Coatomer subunit delta (LOC100785260) in Glycine max

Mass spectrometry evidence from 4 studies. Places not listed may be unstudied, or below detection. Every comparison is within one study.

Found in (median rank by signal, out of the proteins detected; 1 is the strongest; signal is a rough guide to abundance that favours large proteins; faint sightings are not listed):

- root; #950 of 5500 (1 study)
- leaf; #3100 of 7200 (1 study)
- radicle; #2100 of 3100 (1 study)
- seed; #2400 of 3500 (1 study)